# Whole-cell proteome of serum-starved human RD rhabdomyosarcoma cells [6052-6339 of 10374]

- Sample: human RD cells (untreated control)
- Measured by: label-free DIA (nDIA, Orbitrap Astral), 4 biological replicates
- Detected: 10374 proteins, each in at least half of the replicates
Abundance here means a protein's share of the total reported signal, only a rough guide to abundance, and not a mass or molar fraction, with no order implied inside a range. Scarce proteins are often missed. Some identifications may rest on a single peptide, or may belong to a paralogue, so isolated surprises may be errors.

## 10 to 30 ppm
gene_name	name
ABCB8	Mitochondrial potassium channel ATP-binding subunit
ADAM12	Disintegrin and metalloproteinase domain-containing protein 12
AGA	N(4)-(beta-N-acetylglucosaminyl)-L-asparaginase
AKTIP	AKT-interacting protein
ALDH1L1	Cytosolic 10-formyltetrahydrofolate dehydrogenase
ALMS1	Centrosome-associated protein ALMS1
AMFR	E3 ubiquitin-protein ligase AMFR
AMH	Muellerian-inhibiting factor
AP4B1	AP-4 complex subunit beta-1
AP4S1	AP-4 complex subunit sigma-1
AP5Z1	AP-5 complex subunit zeta-1
APOBEC2	C->U-editing enzyme APOBEC-2
ARAP3	Arf-GAP with Rho-GAP domain, ANK repeat and PH domain-containing protein 3
ARID4B	AT-rich interactive domain-containing protein 4B
ATAT1	Alpha-tubulin N-acetyltransferase 1
ATF2	Cyclic AMP-dependent transcription factor ATF-2
ATF6	Cyclic AMP-dependent transcription factor ATF-6 alpha
ATG4A	Cysteine protease ATG4A
ATN1	Atrophin-1
B4GAT1	Beta-1,4-glucuronyltransferase 1
BACH1	Transcription regulator protein BACH1
BARD1	BRCA1-associated RING domain protein 1
BLTP3B	Bridge-like lipid transfer protein family member 3B
BTBD2	BTB/POZ domain-containing protein 2
BTD	Biotinidase
C1GALT1C1	C1GALT1-specific chaperone 1
C3orf38	Uncharacterized protein C3orf38
CABIN1	Calcineurin-binding protein cabin-1
CABLES1	CDK5 and ABL1 enzyme substrate 1
CALCOCO2	Calcium-binding and coiled-coil domain-containing protein 2
CAMK4	Calcium/calmodulin-dependent protein kinase type IV
CAPN15	Calpain-15
CARMIL1	F-actin-uncapping protein LRRC16A
CASP4	Caspase-4
CASP9	Caspase-9
CAVIN4	Caveolae-associated protein 4
CBX2	Chromobox protein homolog 2
CCDC127	Coiled-coil domain-containing protein 127
CCDC88C	Protein Daple
CDAN1	Codanin-1
CDC25C	M-phase inducer phosphatase 3
CDC7	Cell division cycle 7-related protein kinase
CDCP1	CUB domain-containing protein 1
CENPE	Centromere-associated protein E
CEP41	Centrosomal protein of 41 kDa
CFAP36	Cilia- and flagella-associated protein 36
CHD9	Chromodomain-helicase-DNA-binding protein 9
CHML	Rab proteins geranylgeranyltransferase component A 2
CHPF	Chondroitin sulfate synthase 2
CIAO3	Cytosolic iron-sulfur assembly component 3
CIR1	Corepressor interacting with RBPJ 1
CLEC16A	Protein CLEC16A
CMTM7	CKLF-like MARVEL transmembrane domain-containing protein 7
CMTR2	Cap-specific mRNA (nucleoside-2'-O-)-methyltransferase 2
CNNM3	Metal transporter CNNM3
COL11A1	Collagen alpha-1(XI) chain
COPRS	Coordinator of PRMT5 and differentiation stimulator
COX11	Cytochrome c oxidase assembly protein COX11, mitochondrial
COX14	Cytochrome c oxidase assembly protein COX14
CTDSP1	Carboxy-terminal domain RNA polymerase II polypeptide A small phosphatase 1
CXorf38	Uncharacterized protein CXorf38
CYB561D2	Transmembrane reductase CYB561D2
CYP1B1	Cytochrome P450 1B1
D2HGDH	D-2-hydroxyglutarate dehydrogenase, mitochondrial
DDHD1	Phospholipase DDHD1
DEGS1	Sphingolipid delta(4)-desaturase DES1
DENND4C	DENN domain-containing protein 4C
DERL2	Derlin-2
DGLUCY	D-glutamate cyclase, mitochondrial
DHRS3	Short-chain dehydrogenase/reductase 3
DHX32	Putative pre-mRNA-splicing factor ATP-dependent RNA helicase DHX32
DIPK1B	Divergent protein kinase domain 1B
DNAJC25	DnaJ homolog subfamily C member 25
DOCK11	Dedicator of cytokinesis protein 11
DYRK1A	Dual specificity tyrosine-phosphorylation-regulated kinase 1A
E2F6	Transcription factor E2F6
EBAG9	Receptor-binding cancer antigen expressed on SiSo cells
EMB	Embigin
ERMP1	Endoplasmic reticulum metallopeptidase 1
EXT2	Exostosin-2
FAM111B	Serine protease FAM111B
FAM83D	Protein FAM83D
FASTKD1	FAST kinase domain-containing protein 1, mitochondrial
FASTKD3	FAST kinase domain-containing protein 3, mitochondrial
FGF2	Fibroblast growth factor 2
FZD7	Frizzled-7
GALT	Galactose-1-phosphate uridylyltransferase
GCAT	2-amino-3-ketobutyrate coenzyme A ligase, mitochondrial
GDE1	Glycerophosphodiester phosphodiesterase 1
GET1	Guided entry of tail-anchored proteins factor 1
GIPC3	PDZ domain-containing protein GIPC3
GLT8D2	Glycosyltransferase 8 domain-containing protein 2
GM2A	Ganglioside GM2 activator
GMEB1	Glucocorticoid modulatory element-binding protein 1
GNAO1	Guanine nucleotide-binding protein G(o) subunit alpha
GPAM	Glycerol-3-phosphate acyltransferase 1, mitochondrial
GPATCH11	G patch domain-containing protein 11
GRAMD1A	Protein Aster-A
GRN	Progranulin
HMGN2	Non-histone chromosomal protein HMG-17
HOOK1	Protein Hook homolog 1
HPS6	BLOC-2 complex member HPS6
HSCB	Iron-sulfur cluster co-chaperone protein HscB
HTRA1	Serine protease HTRA1
IFI30	Gamma-interferon-inducible lysosomal thiol reductase
IFT122	Intraflagellar transport protein 122 homolog
IGFBP3	Insulin-like growth factor-binding protein 3
INO80C	INO80 complex subunit C
IQSEC1	IQ motif and SEC7 domain-containing protein 1
ISG20	Interferon-stimulated gene 20 kDa protein
ITPKC	Inositol-trisphosphate 3-kinase C
ITPRIPL2	Inositol 1,4,5-trisphosphate receptor-interacting protein-like 2
KBTBD11	Kelch repeat and BTB domain-containing protein 11
KDELR3	ER lumen protein-retaining receptor 3
KDM4A	Lysine-specific demethylase 4A
KDM6A	Lysine-specific demethylase 6A
KIF18B	Kinesin-like protein KIF18B
KLHL22	Kelch-like protein 22
KRIT1	Krev interaction trapped protein 1
LAGE3	EKC/KEOPS complex subunit LAGE3
LAMA4	Laminin subunit alpha-4
LATS1	Serine/threonine-protein kinase LATS1
LDAF1	Lipid droplet assembly factor 1
LDB3	LIM domain-binding protein 3
LDHAL6A	L-lactate dehydrogenase A-like 6A
LENG9	Leukocyte receptor cluster member 9
LETMD1	LETM1 domain-containing protein 1
LRCH1	Leucine-rich repeat and calponin homology domain-containing protein 1
LYSMD2	LysM and putative peptidoglycan-binding domain-containing protein 2
MANBAL	Protein MANBAL
MAP7D3	MAP7 domain-containing protein 3
MAPK9	Mitogen-activated protein kinase 9
MEF2C	Myocyte-specific enhancer factor 2C
METAP1D	Methionine aminopeptidase 1D, mitochondrial
METTL15	12S rRNA N(4)-cytidine methyltransferase METTL15
METTL17	Ribosome assembly protein METTL17, mitochondrial
METTL21A	Protein N-lysine methyltransferase METTL21A
MEX3D	RNA-binding protein MEX3D
MPHOSPH6	M-phase phosphoprotein 6
MSI1	RNA-binding protein Musashi homolog 1
MTFR1L	Mitochondrial fission regulator 1-like
MTMR7	Phosphatidylinositol-3-phosphate phosphatase MTMR7
MYLK	Myosin light chain kinase, smooth muscle
MYO10	Unconventional myosin-X
MYOD1	Myoblast determination protein 1
NBEAL2	Neurobeachin-like protein 2
NCALD	Neurocalcin-delta
NCAPH2	Condensin-2 complex subunit H2
NDUFC1	NADH dehydrogenase [ubiquinone] 1 subunit C1, mitochondrial
NHLRC3	NHL repeat-containing protein 3
NID1	Nidogen-1
NKAP	NF-kappa-B-activating protein
NME6	Nucleoside diphosphate kinase 6
NOMO1	BOS complex subunit NOMO1
NOTCH1	Neurogenic locus notch homolog protein 1
NR2C2AP	Nuclear receptor 2C2-associated protein
NSMAF	Protein FAN
NSRP1	Nuclear speckle splicing regulatory protein 1
NTAN1	Protein N-terminal asparagine amidohydrolase
NTHL1	Endonuclease III-like protein 1
NUDT14	Uridine diphosphate glucose pyrophosphatase NUDT14
NUDT8	Mitochondrial coenzyme A diphosphatase NUDT8
OGFRL1	Opioid growth factor receptor-like protein 1
OIP5	Protein Mis18-beta
PACS2	Phosphofurin acidic cluster sorting protein 2
PANK1	Pantothenate kinase 1
PARD6B	Partitioning defective 6 homolog beta
PAXIP1	PAX-interacting protein 1
PCGF2	Polycomb group RING finger protein 2
PDK3	[Pyruvate dehydrogenase (acetyl-transferring)] kinase isozyme 3, mitochondrial
PEDS1	Plasmanylethanolamine desaturase 1
PFKFB3	6-phosphofructo-2-kinase/fructose-2,6-bisphosphatase 3
PGAP2	Acyltransferase PGAP2
PIGG	GPI ethanolamine phosphate transferase 2, catalytic subunit
PIGO	GPI ethanolamine phosphate transferase 3, catalytic subunit
PIP5K1C	Phosphatidylinositol 4-phosphate 5-kinase type-1 gamma
PKMYT1	Membrane-associated tyrosine- and threonine-specific cdc2-inhibitory kinase
PKN3	Serine/threonine-protein kinase N3
PKP4	Plakophilin-4
PLEKHA2	Pleckstrin homology domain-containing family A member 2
PLS1	Plastin-1
PNKD	Probable thioesterase PNKD
PNPLA4	Patatin-like phospholipase domain-containing protein 4
POLG	DNA polymerase subunit gamma-1
POT1	Protection of telomeres protein 1
POTEJ	POTE ankyrin domain family member J
POTEM/POTEH/POTEG	Putative POTE ankyrin domain family member M
PPCDC	Phosphopantothenoylcysteine decarboxylase
PPFIA3	Liprin-alpha-3
PPP1R13L	RelA-associated inhibitor
PRDM10	PR domain zinc finger protein 10
PRKD3	Serine/threonine-protein kinase D3
PRMT7	Protein arginine N-methyltransferase 7
PRR11	Proline-rich protein 11
PRR3	Proline-rich protein 3
PRXL2B	Prostamide/prostaglandin F synthase
PSMG4	Proteasome assembly chaperone 4
PSRC1	Proline/serine-rich coiled-coil protein 1
PTPRD	Receptor-type tyrosine-protein phosphatase delta
RABL2A	Rab-like protein 2A
RASSF5	Ras association domain-containing protein 5
RBM45	RNA-binding protein 45
RBMX2	RNA-binding motif protein, X-linked 2
RGS3	Regulator of G-protein signaling 3
RHPN2	Rhophilin-2
RIOK3	Serine/threonine-protein kinase RIO3
RLF	Zinc finger protein Rlf
RNF149	E3 ubiquitin-protein ligase RNF149
RNF170	E3 ubiquitin-protein ligase RNF170
RNF31	E3 ubiquitin-protein ligase RNF31
RP9	Retinitis pigmentosa 9 protein
RRAGA	Ras-related GTP-binding protein A
RRN3	RNA polymerase I-specific transcription initiation factor RRN3
SAMD4A	Protein Smaug homolog 1
SATB2	DNA-binding protein SATB2
SEMA3C	Semaphorin-3C
SEMA4C	Semaphorin-4C
SERINC1	Serine incorporator 1
SERPINB7	Serpin B7
SH3BGRL2	SH3 domain-binding glutamic acid-rich-like protein 2
SH3PXD2A	SH3 and PX domain-containing protein 2A
SHCBP1	SHC SH2 domain-binding protein 1
SLC17A5	Sialin
SLC39A11	Zinc transporter ZIP11
SLMAP	Sarcolemmal membrane-associated protein
SMCR8	Guanine nucleotide exchange protein SMCR8
SMG7	Nonsense-mediated mRNA decay factor SMG7
SMIM8	Small integral membrane protein 8
SMUG1	Single-strand selective monofunctional uracil DNA glycosylase
SMYD2	N-lysine methyltransferase SMYD2
SNUPN	Snurportin-1
SORCS2	VPS10 domain-containing receptor SorCS2
SPAG1	Sperm-associated antigen 1
SPG11	Spatacsin
SPINDOC	Spindlin interactor and repressor of chromatin-binding protein
SSH3	Protein phosphatase Slingshot homolog 3
STN1	CST complex subunit STN1
SULF1	Extracellular sulfatase Sulf-1
SULT1A1	Sulfotransferase 1A1
SUPT7L	STAGA complex 65 subunit gamma
SYNE2	Nesprin-2
SYT11	Synaptotagmin-11
SYTL2	Synaptotagmin-like protein 2
TAF10	Transcription initiation factor TFIID subunit 10
TAF8	Transcription initiation factor TFIID subunit 8
TEAD4	Transcriptional enhancer factor TEF-3
TENT4B	Terminal nucleotidyltransferase 4B
TGFBI	Transforming growth factor-beta-induced protein ig-h3
THAP12	52 kDa repressor of the inhibitor of the protein kinase
TLE4	Transducin-like enhancer protein 4
TM2D3	TM2 domain-containing protein 3
TMEM50B	Transmembrane protein 50B
TMEM51	Transmembrane protein 51
TMF1	TATA element modulatory factor
TMT1B	Thiol S-methyltransferase TMT1B
TNFRSF10B	Tumor necrosis factor receptor superfamily member 10B
TNIK	TRAF2 and NCK-interacting protein kinase
TNS2	Tensin-2
TOM1L2	TOM1-like protein 2
TOP3B	DNA topoisomerase 3-beta-1
TOPBP1	DNA topoisomerase 2-binding protein 1
TOR4A	Torsin-4A
TRAPPC11	Trafficking protein particle complex subunit 11
TRIAP1	TP53-regulated inhibitor of apoptosis 1
TRIM5	Tripartite motif-containing protein 5
TRMT10A	tRNA methyltransferase 10 homolog A
TRPM4	Transient receptor potential cation channel subfamily M member 4
TSEN2	tRNA-splicing endonuclease subunit Sen2
TSR3	18S rRNA aminocarboxypropyltransferase
TTYH3	Protein tweety homolog 3
TUT7	Terminal uridylyltransferase 7
UBIAD1	UbiA prenyltransferase domain-containing protein 1
UGT2B17	UDP-glucuronosyltransferase 2B17
UQCC5	Ubiquinol-cytochrome c reductase complex assembly factor 5
USP25	Ubiquitin carboxyl-terminal hydrolase 25
VANGL1	Vang-like protein 1
VRK3	Serine/threonine-protein kinase VRK3
WASF1	Actin-binding protein WASF1
WBP4	WW domain-binding protein 4
WDR54	WD repeat-containing protein 54
WDR89	WD repeat-containing protein 89
ZDHHC20	Palmitoyltransferase ZDHHC20
ZFAND6	AN1-type zinc finger protein 6
ZFC3H1	Zinc finger C3H1 domain-containing protein
ZNF185	Zinc finger protein 185
ZNF444	Zinc finger protein 444
ZNF768	Zinc finger protein 768
ZNF92	Zinc finger protein 92